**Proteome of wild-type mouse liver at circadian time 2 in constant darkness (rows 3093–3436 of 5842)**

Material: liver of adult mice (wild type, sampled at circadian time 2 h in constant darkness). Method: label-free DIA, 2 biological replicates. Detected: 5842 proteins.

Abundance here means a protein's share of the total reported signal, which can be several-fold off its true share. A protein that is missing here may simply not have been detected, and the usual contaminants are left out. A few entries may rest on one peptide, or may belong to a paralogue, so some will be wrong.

gene_name	protein_name	amount (ppm)	seen_in
Kpna2	Importin subunit alpha-1	13	2/2
Syvn1	E3 ubiquitin-protein ligase synoviolin	13	2/2
Babam2	BRISC and BRCA1-A complex member 2	13	2/2
Tex2	Testis-expressed protein 2	13	2/2
Cdk11b	Cyclin-dependent kinase 11B	13	2/2
Ezr	Ezrin	13	2/2
Cox15	Heme A synthase COX15	13	2/2
Proc	Vitamin K-dependent protein C	13	2/2
Nckap1	Nck-associated protein 1	13	2/2
Dnajc2	DnaJ homolog subfamily C member 2	13	2/2
Mgam	Sucrase-isomaltase, intestinal	13	2/2
Slc17a2	Sodium-dependent phosphate transport protein 3	13	2/2
Dop1b	Protein DOP1B	13	2/2
Adpgk	ADP-dependent glucokinase	13	2/2
Dhx36	ATP-dependent DNA/RNA helicase DHX36	13	2/2
Snrpc	U1 small nuclear ribonucleoprotein C	13	2/2
Cdk9	Cyclin-dependent kinase 9	13	2/2
Dicer1	Endoribonuclease Dicer	13	2/2
Sun2	SUN domain-containing protein 2	13	2/2
Esyt1	Extended synaptotagmin-1	13	2/2
Kpna1	Importin subunit alpha-5	13	2/2
Mcat	Malonyl-CoA-acyl carrier protein transacylase, mitochondrial	13	2/2
Mrpl43	Large ribosomal subunit protein mL43	13	2/2
Smc1a	Structural maintenance of chromosomes protein 1A	13	2/2
Wdr45	WD repeat domain phosphoinositide-interacting protein 4	13	2/2
Cavin2	Caveolae-associated protein 2	13	2/2
Dcn	Decorin	13	2/2
Yif1a	Protein YIF1A	13	2/2
Luc7l3	Luc7-like protein 3	13	2/2
Trappc12	Trafficking protein particle complex subunit 12	13	2/2
Emilin1	EMILIN-1	13	2/2
Hdac6	Protein deacetylase HDAC6	13	2/2
Vta1	Vacuolar protein sorting-associated protein VTA1 homolog	13	2/2
Nanp	N-acylneuraminate-9-phosphatase	13	2/2
Szrd1	SUZ RNA-binding domain-containing	13	2/2
Rnf185	E3 ubiquitin-protein ligase RNF185	13	2/2
F12	Coagulation factor XII	13	2/2
Mrps12	Small ribosomal subunit protein uS12m	13	2/2
Ap3m1	AP-3 complex subunit mu-1	13	2/2
Ythdf1	YTH domain-containing family protein 1	13	2/2
Tollip	Toll-interacting protein	13	2/2
Hint3	Adenosine 5'-monophosphoramidase HINT3	13	2/2
Tpm2	Tropomyosin beta chain	13	2/2
Zzef1	Zinc finger ZZ-type and EF-hand domain-containing protein 1	13	2/2
Gltpd2	Glycolipid transfer protein domain-containing protein 2	13	2/2
Fyttd1	UAP56-interacting factor	13	2/2
Elp1	Elongator complex protein 1	13	2/2
Nars2	Asparaginyl-tRNA synthetase	13	2/2
Gatad2b	Transcriptional repressor p66-beta	13	2/2
Srrt	Serrate RNA effector molecule homolog	13	2/2
Igkv17-127	Immunoglobulin kappa variable 17-127	13	2/2
Znrf2	E3 ubiquitin-protein ligase ZNRF2	13	2/2
Marcksl1	MARCKS-related protein	13	2/2
Gramd2b	GRAM domain-containing protein 2B	13	2/2
Csnk1d	Casein kinase I isoform delta	13	2/2
Hk1	Hexokinase-1	13	2/2
Hcls1	Hematopoietic lineage cell-specific protein	13	2/2
Cbx3	Chromobox protein homolog 3	13	2/2
Plcg1	1-phosphatidylinositol 4,5-bisphosphate phosphodiesterase gamma-1	13	2/2
Lmf2	Lipase maturation factor 2	13	2/2
Csrp3	Cysteine and glycine-rich protein 3	13	2/2
Prorsd1	Prolyl-tRNA synthetase associated domain-containing protein 1	13	2/2
Fhl1	Four and a half LIM domains protein 1	13	2/2
Snf8	Vacuolar-sorting protein SNF8	13	2/2
Add3	Gamma-adducin	13	2/2
Epm2aip1	EPM2A-interacting protein 1	13	2/2
Ppp2r5d	Serine/threonine-protein phosphatase 2A 56 kDa regulatory subunit	13	2/2
Ube2o	(E3-independent) E2 ubiquitin-conjugating enzyme UBE2O	13	2/2
Ppih	Peptidyl-prolyl cis-trans isomerase H	13	2/2
Bco2	Carotenoid-cleaving dioxygenase, mitochondrial	13	2/2
Csnk2a2	Casein kinase II subunit alpha'	13	2/2
Mecp2	Methyl-CpG-binding protein 2	13	2/2
Mapk14	Mitogen-activated protein kinase 14	13	2/2
Chid1	Chitinase domain-containing protein 1	13	2/2
C1s1	Complement C1s-1 subcomponent	13	2/2
Dpm3	Dolichol-phosphate mannosyltransferase subunit 3	13	1/2
Hspa13	Heat shock 70 kDa protein 13	13	2/2
Ldhb	L-lactate dehydrogenase B chain	13	2/2
Baiap2l1	BAR/IMD domain-containing adapter protein 2-like 1	13	2/2
Tcea3	Transcription elongation factor A protein 3	13	2/2
Nr3c1	Glucocorticoid receptor	13	2/2
Nfia	Nuclear factor 1 A-type	13	2/2
Lad1	Ladinin-1	13	2/2
Mms19	MMS19 nucleotide excision repair protein homolog	13	2/2
Sugt1	Protein SGT1 homolog	13	2/2
Mrpl55	Large ribosomal subunit protein mL55	13	2/2
Kras	GTPase KRas	13	2/2
Nub1	NEDD8 ultimate buster 1	13	2/2
Uap1l1	UDP-N-acetylhexosamine pyrophosphorylase-like protein 1	13	2/2
Rab3gap2	Rab3 GTPase-activating protein non-catalytic subunit	13	2/2
Optn	Optineurin	13	2/2
Map2k2	Dual specificity mitogen-activated protein kinase kinase 2	13	2/2
Lrrc40	Leucine-rich repeat-containing protein 40	13	2/2
Ctif	CBP80/20-dependent translation initiation factor	13	2/2
Cpsf3	Cleavage and polyadenylation specificity factor subunit 3	13	2/2
Nemf	Ribosome quality control complex subunit NEMF	13	2/2
Hmox1	Heme oxygenase 1	13	2/2
Med25	Mediator of RNA polymerase II transcription subunit 25	13	2/2
Lipe	Hormone-sensitive lipase	13	2/2
Stx18	Syntaxin-18	13	2/2
Cyp2a4	Cytochrome P450 2A4	13	1/2
Dio1	Type I iodothyronine deiodinase	13	2/2
Ascc3	Activating signal cointegrator 1 complex subunit 3	13	2/2
Thumpd3	tRNA (guanine(6)-N(2))-methyltransferase THUMP3	13	2/2
Tle3	Transducin-like enhancer protein 3	13	2/2
Nudt14	Uridine diphosphate glucose pyrophosphatase NUDT14	13	2/2
Slc3a2	Amino acid transporter heavy chain SLC3A2	13	2/2
Ppp6r3	Serine/threonine-protein phosphatase 6 regulatory subunit 3	13	2/2
Rap1gds1	Rap1 GTPase-GDP dissociation stimulator 1	12	2/2
Chd4	Chromodomain-helicase-DNA-binding protein 4	12	2/2
Mcrip2	MAPK regulated corepressor interacting protein 2	12	2/2
Elp3	Elongator complex protein 3	12	2/2
Slc25a16	Solute carrier family 25 member 16	12	2/2
Rxra	Retinoic acid receptor RXR-alpha	12	2/2
Sgk2	Serine/threonine-protein kinase Sgk2	12	2/2
Acox3	Peroxisomal acyl-coenzyme A oxidase 3	12	2/2
Scamp1	Secretory carrier-associated membrane protein 1	12	2/2
Safb2	Scaffold attachment factor B2	12	2/2
Tpm3-rs7	Tropomyosin 3, related sequence 7	12	2/2
Lancl2	LanC-like protein 2	12	2/2
Nek7	Serine/threonine-protein kinase Nek7	12	2/2
Clec4g	C-type lectin domain family 4 member G	12	2/2
Prpf31	U4/U6 small nuclear ribonucleoprotein Prp31	12	2/2
Commd6	COMM domain-containing protein 6	12	2/2
Coq8b	Atypical kinase COQ8B, mitochondrial	12	2/2
Agk	Acylglycerol kinase, mitochondrial	12	2/2
Thoc1	THO complex subunit 1	12	2/2
Cdo1	Cysteine dioxygenase type 1	12	2/2
Cdk2	Cyclin-dependent kinase 2	12	2/2
Psmf1	Proteasome inhibitor PI31 subunit	12	2/2
Evi5	Ecotropic viral integration site 5 protein	12	2/2
Tnfaip2	Tumor necrosis factor alpha-induced protein 2	12	2/2
Pde2a	cGMP-dependent 3',5'-cyclic phosphodiesterase	12	2/2
Zyx	Zyxin	12	2/2
Syne1	Nesprin-1	12	1/2
Cldn3	Claudin-3	12	2/2
Stra6l	Stimulated by retinoic acid gene 6 protein-like	12	2/2
Polr2h	DNA-directed RNA polymerases I, II, and III subunit RPABC3	12	2/2
Tmprss6	Transmembrane protease serine 6	12	2/2
Emc10	ER membrane protein complex subunit 10	12	1/2
Cox19	Cytochrome c oxidase assembly protein COX19	12	2/2
Uck1	Uridine-cytidine kinase 1	12	2/2
Ibtk	Inhibitor of Bruton tyrosine kinase	12	2/2
Qrsl1	Glutamyl-tRNA(Gln) amidotransferase subunit A, mitochondrial	12	2/2
Pawr	PRKC apoptosis WT1 regulator protein	12	2/2
Rhod	Rho-related GTP-binding protein RhoD	12	2/2
Vsig4	V-set and immunoglobulin domain containing 4	12	2/2
Denr	Density-regulated protein	12	2/2
Pik3r4	Phosphoinositide 3-kinase regulatory subunit 4	12	2/2
Txn2	Thioredoxin, mitochondrial	12	2/2
Uba6	Ubiquitin-like modifier-activating enzyme 6	12	2/2
Tmem135	Transmembrane protein 135	12	2/2
Rbm3	RNA-binding protein 3	12	2/2
Rbm17	Splicing factor 45	12	2/2
Parp4	Protein mono-ADP-ribosyltransferase PARP4	12	2/2
Nucb2	Nucleobindin-2	12	2/2
Eipr1	EARP and GARP complex-interacting protein 1	12	2/2
Znfx1	NFX1-type zinc finger-containing protein 1	12	2/2
Golim4	Golgi integral membrane protein 4	12	2/2
Sar1a	small monomeric GTPase	12	2/2
Pptc7	Protein phosphatase PTC7 homolog	12	2/2
Pgpep1	Pyroglutamyl-peptidase 1	12	2/2
Igkv5-39	Immunoglobulin kappa variable 5-39	12	2/2
Wdr26	WD repeat-containing protein 26	12	2/2
Asrgl1	Isoaspartyl peptidase/L-asparaginase	12	2/2
Rtp3	Receptor-transporting protein 3	12	2/2
Exosc9	Exosome complex component RRP45	12	2/2
Etv6	Transcription factor ETV6	12	1/2
Apoc2	Apolipoprotein C-II	12	2/2
Larp4b	La-related protein 4B	12	2/2
Csrp2	Cysteine and glycine-rich protein 2	12	2/2
Pnpla7	Patatin-like phospholipase domain-containing protein 7	12	2/2
Golga5	Golgin subfamily A member 5	12	2/2
Lmo7	Lmo7 protein	12	2/2
Pxdc1	PX domain-containing protein 1	12	2/2
Sh3glb1	Endophilin-B1	12	2/2
Immp2l	Mitochondrial inner membrane protease subunit 2	12	2/2
Ykt6	Synaptobrevin homolog YKT6	12	2/2
Nasp	Nuclear autoantigenic sperm protein	12	2/2
Mblac2	Acyl-coenzyme A thioesterase MBLAC2	12	2/2
Abhd15	Protein ABHD15	12	2/2
Selenot	Thioredoxin reductase-like selenoprotein T	12	2/2
Fuom	Fucose mutarotase	12	2/2
Syne2	Nesprin-2	12	2/2
Tnpo2	Transportin-2	12	2/2
Swap70	Switch-associated protein 70	12	2/2
Hmga1	High mobility group protein HMG-I/HMG-Y	12	2/2
Igf1	Insulin-like growth factor 1	12	2/2
Mospd2	Motile sperm domain-containing protein 2	12	2/2
Brap	BRCA1-associated protein	12	2/2
Cops8	COP9 signalosome complex subunit 8	12	2/2
Ormdl1	ORM1-like protein 1	12	2/2
Usp19	Ubiquitin carboxyl-terminal hydrolase 19	12	2/2
Ivns1abp	Influenza virus NS1A-binding protein homolog	12	2/2
Oxct1	Succinyl-CoA:3-ketoacid coenzyme A transferase 1, mitochondrial	12	2/2
Wdr13	WD repeat-containing protein 13	12	2/2
Ogt	UDP-N-acetylglucosamine--peptide N-acetylglucosaminyltransferase 110 kDa subunit	12	2/2
Cstf1	Cleavage stimulation factor subunit 1	12	2/2
Pqbp1	Polyglutamine-binding protein 1	12	1/2
Enpp1	Ectonucleotide pyrophosphatase/phosphodiesterase family member 1	12	2/2
Daam1	Disheveled-associated activator of morphogenesis 1	12	2/2
Timmdc1	Complex I assembly factor TIMMDC1, mitochondrial	12	2/2
Tagln	Transgelin	12	2/2
Trmt1	tRNA (guanine(26)-N(2))-dimethyltransferase	12	2/2
Nup88	Nuclear pore complex protein Nup88	12	2/2
Tfrc	Transferrin receptor protein 1	12	2/2
Oasl1	2'-5'-oligoadenylate synthase-like protein 1	12	2/2
Nop10	H/ACA ribonucleoprotein complex subunit 3	12	1/2
Jak1	Tyrosine-protein kinase JAK1	12	2/2
Pex3	Peroxisomal biogenesis factor 3	12	2/2
Mprip	Myosin phosphatase Rho-interacting protein	12	2/2
Tmem177	Transmembrane protein 177	12	2/2
Akap13	A-kinase anchor protein 13	12	2/2
Get4	Golgi to ER traffic protein 4 homolog	12	2/2
Exosc6	Exosome complex component MTR3	12	2/2
Ahsa2	Activator of 90 kDa heat shock protein ATPase homolog 2	12	2/2
Ctu2	Cytoplasmic tRNA 2-thiolation protein 2	12	2/2
Dnajc1	DnaJ homolog subfamily C member 1	12	2/2
Tmlhe	Trimethyllysine dioxygenase, mitochondrial	12	2/2
3110040N11Rik	Uncharacterized protein	12	2/2
Os9	Protein OS-9	12	2/2
Zbtb20	Zinc finger and BTB domain-containing protein 20	11	2/2
Acsl3	Fatty acid CoA ligase Acsl3	11	1/2
Ranbp3	Ran-binding protein 3	11	2/2
Capg	Macrophage-capping protein	11	2/2
Xpo5	Exportin-5	11	2/2
Mapk3	Mitogen-activated protein kinase 3	11	2/2
Ablim3	Actin-binding LIM protein 3	11	2/2
Anp32e	Acidic leucine-rich nuclear phosphoprotein 32 family member E	11	2/2
Dhodh	Dihydroorotate dehydrogenase (quinone), mitochondrial	11	2/2
Daglb	Diacylglycerol lipase-beta	11	2/2
Phldb2	Pleckstrin homology-like domain family B member 2	11	2/2
Mrpl34	Large ribosomal subunit protein bL34m	11	2/2
Uqcc1	Ubiquinol-cytochrome c reductase complex assembly factor 1	11	2/2
Rfk	Riboflavin kinase	11	2/2
Rnf181	E3 ubiquitin-protein ligase RNF181	11	2/2
St6gal1	Beta-galactoside alpha-2,6-sialyltransferase 1	11	2/2
Man1a2	Mannosyl-oligosaccharide 1,2-alpha-mannosidase IB	11	2/2
Plcb3	1-phosphatidylinositol 4,5-bisphosphate phosphodiesterase beta-3	11	2/2
Gspt2	Eukaryotic peptide chain release factor GTP-binding subunit ERF3B	11	2/2
Pdcd4	Programmed cell death protein 4	11	2/2
Phactr4	Phosphatase and actin regulator 4	11	2/2
Dnajb12	DnaJ homolog subfamily B member 12	11	2/2
Btf3l4	Transcription factor BTF3 homolog 4	11	1/2
Agfg1	Arf-GAP domain and FG repeat-containing protein 1	11	2/2
Srsf5	Serine/arginine-rich splicing factor 5	11	2/2
Mib1	E3 ubiquitin-protein ligase MIB1	11	2/2
Pdcd2	Programmed cell death protein 2	11	2/2
Smpd2	Sphingomyelin phosphodiesterase 2	11	2/2
Slc1a2	Excitatory amino acid transporter 2	11	2/2
Adat3	Probable inactive tRNA-specific adenosine deaminase-like protein 3	11	2/2
Amy2a5	Pancreatic alpha-amylase 2a5	11	2/2
Plin5	Perilipin-5	11	2/2
Ngef	Ephexin-1	11	2/2
Pds5a	Sister chromatid cohesion protein PDS5 homolog A	11	2/2
Engase	Cytosolic endo-beta-N-acetylglucosaminidase	11	2/2
Tmem41b	Transmembrane protein 41B	11	2/2
Coch	Cochlin	11	2/2
Shroom1	Protein Shroom1	11	2/2
Atp6v1f	V-type proton ATPase subunit F	11	2/2
Nat9	Alpha/beta-tubulin-N-acetyltransferase 9	11	1/2
Tsnax	Translin-associated protein X	11	2/2
Myef2	Myelin expression factor 2	11	2/2
Dnajb2	DnaJ homolog subfamily B member 2	11	2/2
Ttc1	Tetratricopeptide repeat protein 1	11	2/2
Dennd4c	DENN domain-containing protein 4C	11	2/2
Pik3r1	Phosphatidylinositol 3-kinase regulatory subunit alpha	11	2/2
Yif1b	Protein YIF1B	11	2/2
Carnmt1	Carnosine N-methyltransferase	11	2/2
Clip1	CAP-Gly domain-containing linker protein 1	11	2/2
Adgb	Androglobin	11	1/2
Stub1	E3 ubiquitin-protein ligase CHIP	11	2/2
Vamp3	Vesicle-associated membrane protein 3	11	2/2
Naa10	N-alpha-acetyltransferase 10	11	2/2
Dnajc25	DnaJ homolog subfamily C member 25	11	2/2
Vps28	Vacuolar protein sorting-associated protein 28 homolog	11	2/2
Slc27a4	Long-chain fatty acid transport protein 4	11	2/2
Washc2	WASH complex subunit 2	11	2/2
Rp2	Protein XRP2	11	2/2
Mcl1	Induced myeloid leukemia cell differentiation protein Mcl-1 homolog	11	2/2
Ap2s1	AP-2 complex subunit sigma	11	2/2
Krt7	Keratin, type II cytoskeletal 7	11	2/2
Rab4b	Ras-related protein Rab-4B	11	2/2
Taf6	Transcription initiation factor TFIID subunit 6	11	2/2
Arhgap35	Rho GTPase-activating protein 35	11	2/2
Mgst3	Glutathione S-transferase 3, mitochondrial	11	2/2
Brox	BRO1 domain-containing protein BROX	11	2/2
Hook1	Protein Hook homolog 1	11	2/2
Map1s	Microtubule-associated protein 1S	11	2/2
Pin1	Peptidyl-prolyl cis-trans isomerase NIMA-interacting 1	11	2/2
Otulin	Ubiquitin thioesterase otulin	11	2/2
Ssu72	RNA polymerase II subunit A C-terminal domain phosphatase SSU72	11	2/2
Smpdl3a	Cyclic GMP-AMP phosphodiesterase SMPDL3A	11	2/2
Armt1	Damage-control phosphatase ARMT1	11	2/2
Tsen15	tRNA splicing endonuclease subunit 15	11	2/2
Snrpb2	U2 small nuclear ribonucleoprotein B''	11	2/2
Cask	Peripheral plasma membrane protein CASK	11	2/2
Csrp1	Cysteine and glycine-rich protein 1	11	2/2
Mrpl54	Large ribosomal subunit protein mL54	11	2/2
Cst3	Cystatin-C	11	1/2
Nmt2	Glycylpeptide N-tetradecanoyltransferase 2	11	2/2
Clasp2	CLIP-associating protein 2	11	2/2
Pex26	Peroxisome assembly protein 26	11	2/2
Vps51	Vacuolar protein sorting-associated protein 51 homolog	11	2/2
Serpinb1a	Leukocyte elastase inhibitor A	11	2/2
Prdx6b	Peroxiredoxin-6	11	1/2
Rab17	Ras-related protein Rab-17	11	2/2
Eif4ebp1	Eukaryotic translation initiation factor 4E-binding protein 1	11	2/2
Atp7b	Copper-transporting ATPase 2	11	2/2
Cd36	Platelet glycoprotein 4	11	2/2
Abca8b	ABC-type organic anion transporter ABCA8B	11	2/2
Igfbp4	Insulin-like growth factor-binding protein 4	11	2/2
Rnf14	E3 ubiquitin-protein ligase RNF14	11	2/2
Pck2	Phosphoenolpyruvate carboxykinase [GTP], mitochondrial	11	2/2
Chp1	Calcineurin B homologous protein 1	11	2/2
Tdrp	Testis development-related protein	11	1/2
Epb42	Protein 4.2	11	2/2
Lsg1	Large subunit GTPase 1 homolog	11	2/2
Ap3s1	AP-3 complex subunit sigma-1	11	2/2
Hmgn2	Non-histone chromosomal protein HMG-17	11	2/2
Ccdc93	Coiled-coil domain-containing protein 93	11	2/2
Elp2	Elongator complex protein 2	11	2/2
Sdhaf2	Succinate dehydrogenase assembly factor 2, mitochondrial	11	2/2
Sult1c2	Sulfotransferase 1C2	11	2/2
Washc5	WASH complex subunit 5	11	2/2
Pik3c3	Phosphatidylinositol 3-kinase catalytic subunit type 3	11	2/2
Q9CY10	Globin domain-containing protein	11	2/2
Ddx18	ATP-dependent RNA helicase DDX18	11	2/2
Ascc2	Activating signal cointegrator 1 complex subunit 2	11	2/2
Anxa1	Annexin A1	11	2/2
Itprid2	Protein ITPRID2	11	2/2
5730455P16Rik	Protein Njmu-R1	11	2/2
Gigyf2	GRB10-interacting GYF protein 2	11	2/2
Cnp	2',3'-cyclic-nucleotide 3'-phosphodiesterase	11	2/2
F13b	Coagulation factor XIII B chain	11	2/2
Ggt6	Glutathione hydrolase 6	11	2/2
Pank1	Pantothenate kinase 1	11	2/2
Vamp5	Vesicle-associated membrane protein 5	11	1/2
Cfdp1	Craniofacial development protein 1	11	2/2
Gcc2	GRIP and coiled-coil domain-containing protein 2	11	2/2
Stab1	Stabilin-1	11	2/2
Zc3h11a	Zinc finger CCCH domain-containing protein 11A	11	2/2
Smim20	Small integral membrane protein 20	11	1/2
Plp2	Proteolipid protein 2	11	2/2